Title: Extracellular vesicle-rich size-exclusion fraction from human ovarian cancer ascites (rows 1–246 of 1481)

Ascites from patients with high-grade serous ovarian carcinoma was cleared of cells and debris, concentrated, and run over a size-exclusion column. This early-eluting fraction carries most of the extracellular vesicles, which are small membrane particles released by cells. A few samples came from benign control fluids.

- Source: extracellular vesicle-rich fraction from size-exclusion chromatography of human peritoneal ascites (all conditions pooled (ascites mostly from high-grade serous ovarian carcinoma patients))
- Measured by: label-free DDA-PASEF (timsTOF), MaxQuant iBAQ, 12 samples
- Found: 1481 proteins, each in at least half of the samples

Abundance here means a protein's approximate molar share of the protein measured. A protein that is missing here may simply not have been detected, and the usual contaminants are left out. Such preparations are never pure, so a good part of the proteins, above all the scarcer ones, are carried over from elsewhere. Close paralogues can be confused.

- IGKC: 11%, usual location: secreted and cell membrane
- FGB: 9.7%, usual location: secreted
- FGG: 7.5%, usual location: secreted
- ALB: 4.5%, usual location: secreted
- HBB: 3%
- FGA: 2.8%, usual location: secreted
- HBA1: 2.7%
- IGHM: 2.6%, usual location: secreted and cell membrane
- IGHG1: 2.5%, usual location: secreted and cell membrane
- ITIH1: 2.4%, usual location: secreted
- APOA2: 2.2%, usual location: secreted
- HP: 1.6%, usual location: secreted
- APOB: 1.5%, usual location: cytoplasm and secreted
- APOA1: 1.4%, usual location: secreted
- ACTG1: 1.4%, usual location: cytoplasm and cytoskeleton
- H4C1: 1.3%, usual location: nucleus and chromosome
- IGLC2: 1.3%, usual location: secreted and cell membrane
- IGLL5/IGLC1: 1.2%, usual location: secreted
- ANXA2/ANXA2P2: 1.2%, usual location: secreted and extracellular space
- FN1: 1.1%, usual location: secreted and extracellular space
- APOE: 0.93%, usual location: secreted and extracellular space
- ITIH2: 0.91%, usual location: secreted
- SERPINA1: 0.83%, usual location: secreted and endoplasmic reticulum
- APOC1: 0.82%, usual location: secreted
- H2AC11/H2AC14/H2AJ/…: 0.71%, usual location: nucleus and chromosome
- IGHA1: 0.71%, usual location: secreted and cell membrane
- C4BPA: 0.59%, usual location: secreted
- SAA4: 0.58%, usual location: secreted
- IGHG2: 0.46%, usual location: secreted and cell membrane
- C3: 0.44%, usual location: secreted and cell surface
- IGHV3OR16-9: 0.44%
- GAPDH: 0.43%, usual location: cytoplasm and cytosol
- EZR: 0.42%, usual location: apical cell membrane and cell projection
- CLU: 0.42%, usual location: secreted and cytoplasm
- ANXA1: 0.4%, usual location: nucleus and cytoplasm
- S100A10: 0.39%, found in 11 of 12
- LGALS3BP: 0.33%, usual location: secreted and extracellular space
- SLC4A1: 0.32%, usual location: cell membrane and basolateral cell membrane
- IFITM3: 0.31%, usual location: cell membrane and late endosome membrane
- YWHAZ: 0.31%, usual location: cytoplasm and melanosome
- ORM1: 0.31%, usual location: secreted
- ITIH3: 0.3%, usual location: secreted
- H2BC9/H2BC15/H2BC4/…: 0.3%, usual location: nucleus and chromosome
- A2M: 0.3%, usual location: secreted
- C1QC: 0.29%, usual location: secreted and cell surface
- VTN: 0.28%, usual location: secreted and extracellular space
- APOC2: 0.28%, usual location: secreted
- DEFA3/DEFA1: 0.28%, usual location: secreted
- APOD: 0.27%, usual location: secreted
- ANXA5: 0.26%
- RPS27A/UBC/UBB/…: 0.25%, usual location: cytoplasm and nucleus
- LBP: 0.23%, usual location: secreted and cytoplasmic granule membrane
- IGHG3: 0.22%, usual location: secreted and cell membrane
- AQP1: 0.22%, usual location: cell membrane
- B2M: 0.21%, usual location: secreted and cell surface
- S100A11: 0.21%, usual location: cytoplasm and nucleus
- C4B: 0.21%, usual location: secreted and synapse
- C1QB: 0.2%, usual location: secreted and cell surface
- CD9: 0.2%, usual location: cell membrane and membrane
- TUBA1B: 0.2%, usual location: cytoplasm and cytoskeleton
- JCHAIN: 0.18%, usual location: secreted
- TF: 0.18%, usual location: secreted
- VWF: 0.17%, usual location: secreted and extracellular space
- GNAI2: 0.17%, usual location: cytoplasm and cytoskeleton
- CDC42: 0.17%, usual location: cell membrane and cytoplasm
- HLA-A: 0.17%, usual location: cell membrane and endoplasmic reticulum
- TUBB4B: 0.17%, usual location: cytoplasm and cytoskeleton
- S100A9: 0.17%, usual location: secreted and cytoplasm
- PON1: 0.15%, usual location: secreted and extracellular space
- IGKV3-20: 0.15%, usual location: secreted and cell membrane
- VCAN: 0.14%, usual location: secreted and extracellular space
- ENO1: 0.14%, usual location: cytoplasm and cell membrane
- MSN: 0.14%, usual location: cell membrane and cytoplasm
- CALM3/CALM2/CALM1: 0.14%, usual location: cytoplasm and cytoskeleton
- C1QA: 0.14%, usual location: secreted and cell surface
- ACTB: 0.14%, usual location: cytoplasm and cytoskeleton
- SERPINA3: 0.13%, usual location: secreted
- GNB2: 0.13%, usual location: cytoplasm and perinuclear region
- CFL1: 0.13%, usual location: nucleus and cytoplasm
- PFN1: 0.13%, usual location: cytoplasm and cytoskeleton
- PLTP: 0.13%, usual location: secreted and nucleus
- S100A8: 0.13%, usual location: secreted and cytoplasm
- CLIC4: 0.13%, usual location: cytoplasm and cytoskeleton
- GSTP1: 0.12%, usual location: cytoplasm and mitochondrion
- IGHV3-30-3: 0.12%, usual location: secreted and cell membrane
- TMSB4X: 0.12%, usual location: cytoplasm and cytoskeleton
- CP: 0.12%, usual location: secreted
- APOC3: 0.12%, usual location: secreted
- SAA1: 0.12%, usual location: secreted
- TPI1: 0.12%, usual location: cytoplasm
- CLIC1: 0.12%, usual location: nucleus and cytoplasm
- CD59: 0.12%, usual location: cell membrane and secreted
- HLA-B: 0.12%, usual location: cell membrane and endoplasmic reticulum
- GPRC5A: 0.11%, usual location: cell membrane and cytoplasmic vesicle membrane
- YWHAE: 0.11%, usual location: nucleus and cytoplasm
- SERPINF2: 0.11%, usual location: secreted
- PKM: 0.11%, usual location: cytoplasm and nucleus
- C9: 0.11%, usual location: secreted and target cell membrane
- ARF1/ARF3: 0.11%, usual location: Golgi and synapse
- ANXA4: 0.11%, usual location: zymogen granule membrane
- C4BPB: 0.11%, usual location: secreted
- PPIA: 0.11%, usual location: cytoplasm and secreted
- STOM: 0.1%, usual location: cell membrane and cytoplasm
- MARCKS: 0.1%, usual location: cell membrane and cytoplasm
- IGKV4-1: 0.1%, usual location: secreted and cell membrane
- HSPA5: 0.1%, usual location: endoplasmic reticulum and melanosome
- HLA-DRA: 0.1%, usual location: cell membrane and endoplasmic reticulum
- EEF1A1/EEF1A1P5: 0.1%, usual location: cytoplasm and nucleus
- CD81: 0.1%, usual location: cell membrane and basolateral cell membrane
- PTX3: 0.1%, usual location: secreted
- FBLN1: 0.099%, usual location: secreted and extracellular space
- IGKV2D-29/IGKV2-29: 0.098%, found in 10 of 12, usual location: secreted and cell membrane
- IGLV1-51: 0.096%, found in 8 of 12, usual location: secreted and cell membrane
- THY1: 0.096%, usual location: cell membrane
- MYH9: 0.095%, usual location: cytoplasm and cytoskeleton
- SLC2A1: 0.094%, usual location: cell membrane and melanosome
- COL1A2: 0.094%, usual location: secreted and extracellular space
- ANXA6: 0.093%, usual location: cytoplasm and melanosome
- PLSCR1: 0.092%, usual location: cell membrane and nucleus
- LGALS1: 0.092%, usual location: secreted and extracellular space
- HRG: 0.09%, usual location: secreted
- MYL12B/MYL12A: 0.089%
- PDIA3: 0.088%, usual location: endoplasmic reticulum and melanosome
- SERPING1: 0.087%, usual location: secreted
- HPX: 0.087%, usual location: secreted
- PLG: 0.086%, usual location: secreted
- F2: 0.083%, usual location: secreted and extracellular space
- S100A6: 0.083%, usual location: nucleus and cytoplasm
- SERPINC1: 0.082%, usual location: secreted and extracellular space
- C1S: 0.082%, usual location: secreted and cell surface
- NAMPT: 0.08%, usual location: nucleus and cytoplasm
- APOL1: 0.08%, usual location: secreted
- ITIH4: 0.079%, usual location: secreted
- TGM2: 0.079%, usual location: cytoplasm and cytosol
- NHERF1: 0.079%, usual location: cytoplasm and apical cell membrane
- MYL6: 0.079%
- AMBP: 0.078%, usual location: secreted and endoplasmic reticulum
- KRT8: 0.078%, usual location: cytoplasm and nucleus
- BASP1: 0.078%, usual location: cell membrane and cell projection
- PROS1: 0.077%, usual location: secreted
- GYPA: 0.076%, found in 11 of 12, usual location: cell membrane
- PODXL: 0.075%, usual location: apical cell membrane and cell projection
- IGHG4: 0.072%, usual location: secreted and cell membrane
- CALR: 0.069%, found in 11 of 12, usual location: endoplasmic reticulum and cytoplasm
- MVP: 0.069%, usual location: cytoplasm and nucleus
- PGK1: 0.068%, usual location: cytoplasm and cytosol
- YWHAB: 0.067%, usual location: cytoplasm and melanosome
- CD5L: 0.065%, usual location: secreted and cytoplasm
- COL1A1: 0.064%, usual location: secreted and extracellular space
- FCN2: 0.064%, usual location: secreted
- ABI3BP: 0.064%, usual location: secreted
- SSC5D: 0.063%, found in 11 of 12, usual location: secreted and cytoplasm
- TUBB: 0.063%, usual location: cytoplasm and cytoskeleton
- GC: 0.063%, usual location: secreted
- ICAM1: 0.062%, usual location: membrane
- APOF: 0.062%, usual location: secreted
- HSP90AA1: 0.061%, usual location: nucleus and cytoplasm
- C1R: 0.061%, usual location: secreted and cell surface
- CD14: 0.061%, usual location: cell membrane and secreted
- HPR: 0.059%, usual location: secreted
- ALDOA: 0.059%, usual location: cytoplasm and myofibril
- PRDX6: 0.058%, usual location: cytoplasm and lysosome
- SERPINH1: 0.058%, usual location: endoplasmic reticulum
- YWHAQ: 0.058%, usual location: cytoplasm
- HSPA8: 0.058%, usual location: cytoplasm and melanosome
- LDHA: 0.057%, usual location: cytoplasm
- CLDN1: 0.057%, usual location: cell junction and tight junction
- RHOA: 0.057%, usual location: cell membrane and cytoplasm
- BST2: 0.056%, found in 11 of 12, usual location: Golgi and cell membrane
- RAP1B/RAP1BL: 0.056%, usual location: cell membrane and cytoplasm
- ATP1A1: 0.056%, usual location: cell membrane and basolateral cell membrane
- CLDN3: 0.056%, usual location: cell junction and tight junction
- APOA4: 0.055%, usual location: secreted
- MIF: 0.055%, usual location: secreted and cytoplasm
- GNB1: 0.054%
- H3C15: 0.053%, found in 9 of 12, usual location: nucleus and chromosome
- ACTN4: 0.053%, usual location: nucleus and cytoplasm
- GSN: 0.053%, usual location: cytoplasm and cytoskeleton
- ORM2: 0.052%, usual location: secreted
- HSP90B1: 0.052%, usual location: endoplasmic reticulum and sarcoplasmic reticulum lumen
- ANXA11: 0.052%, usual location: cytoplasm and melanosome
- COL3A1: 0.052%, usual location: secreted and extracellular space
- SDCBP: 0.052%, usual location: cell junction and focal adhesion
- APOH: 0.051%, usual location: secreted
- FTL: 0.051%, usual location: cytoplasmic vesicle and autophagosome
- TTR: 0.05%, usual location: secreted and cytoplasm
- ARL6IP5: 0.049%, found in 10 of 12, usual location: endoplasmic reticulum and cell membrane
- VIM: 0.049%, usual location: cytoplasm and cytoskeleton
- CLTC: 0.049%, usual location: cytoplasmic vesicle membrane and membrane
- KNG1: 0.049%, usual location: secreted and extracellular space
- P4HB: 0.049%, found in 11 of 12, usual location: endoplasmic reticulum and melanosome
- GNG12: 0.049%, usual location: cell membrane
- EMILIN2: 0.048%, usual location: secreted and extracellular space
- HLA-C: 0.047%, usual location: cell membrane and endoplasmic reticulum
- CANX: 0.047%, usual location: endoplasmic reticulum and mitochondrion
- APOM: 0.046%, usual location: secreted
- GDI2: 0.046%, usual location: cytoplasm and membrane
- SLC34A2: 0.046%, usual location: apical cell membrane
- LPA: 0.046%
- KRT19: 0.045%
- BSG: 0.045%, usual location: melanosome and cell membrane
- HBD: 0.045%, found in 10 of 12
- HSPB1: 0.045%, usual location: cytoplasm and nucleus
- IGHV5-51: 0.045%, usual location: secreted and cell membrane
- MPO: 0.044%, usual location: lysosome
- ANPEP: 0.044%, usual location: cell membrane
- RAC1/RAC3: 0.044%, usual location: cell membrane and melanosome
- HSPA1A/HSPA1B: 0.044%, usual location: cytoplasm and nucleus
- AHSG: 0.043%, usual location: secreted
- TAGLN2: 0.042%
- MYADM: 0.041%, usual location: membrane
- TGFBI: 0.04%, usual location: secreted and extracellular space
- ALDH3A2: 0.04%, found in 9 of 12, usual location: microsome membrane and endoplasmic reticulum
- PRDX2: 0.04%, usual location: cytoplasm
- IGKV1-33/IGKV1D-33: 0.04%, usual location: secreted and cell membrane
- IGHV4-38-2: 0.039%, usual location: secreted and cell membrane
- MFGE8: 0.038%, usual location: membrane and secreted
- PLS3: 0.038%, usual location: cytoplasm
- PRG4: 0.038%, usual location: secreted
- TMED10: 0.038%, found in 11 of 12, usual location: endoplasmic reticulum and Golgi
- FCGBP: 0.037%, usual location: secreted
- C8G: 0.036%, usual location: secreted and target cell membrane
- ANXA3: 0.036%
- RAB5C: 0.036%, usual location: cell membrane and early endosome membrane
- PTGIS: 0.036%, found in 9 of 12, usual location: endoplasmic reticulum
- APOC4: 0.035%, usual location: secreted
- PPIB: 0.035%, found in 10 of 12, usual location: virion and endoplasmic reticulum
- CFH: 0.034%, usual location: secreted
- SERPIND1: 0.034%
- YWHAG: 0.033%, usual location: cytoplasm and cytosol
- IGLV3-9: 0.033%, found in 11 of 12, usual location: secreted and cell membrane
- HSP90AB1: 0.033%, usual location: cytoplasm and melanosome
- CRYAB: 0.033%, found in 10 of 12, usual location: cytoplasm and nucleus
- SLC39A8: 0.033%, found in 11 of 12, usual location: cell membrane and lysosome
- HSPG2: 0.033%, usual location: secreted and extracellular space
- MUC1: 0.032%, usual location: apical cell membrane and secreted
- RAB10: 0.032%, usual location: cytoplasmic vesicle membrane and Golgi
- RAB7A: 0.032%, usual location: cytoplasmic vesicle and phagosome membrane
- FTH1: 0.031%, usual location: cytoplasm and lysosome
- RAB1A: 0.031%, usual location: Golgi and endoplasmic reticulum
- KLKB1: 0.031%, usual location: secreted
- CA12: 0.03%, found in 10 of 12, usual location: membrane and cell membrane
- IGKV1-8/IGKV1-9: 0.03%, found in 11 of 12, usual location: secreted and cell membrane
- A1BG: 0.03%, usual location: secreted
- RALB: 0.03%, usual location: cell membrane and midbody
- S100A16: 0.029%, usual location: nucleus and nucleolus

Abundant plasma proteins such as fibrinogen, immunoglobulins, albumin and lipoproteins (APOB, APOA1, APOE) elute alongside the vesicles in this fraction. Vesicle-associated proteins such as annexins A1, A2 and A5, ezrin, S100A10, CD82 and 14-3-3 zeta are also present. Hemoglobin and band 3 (SLC4A1) indicate material derived from red blood cells.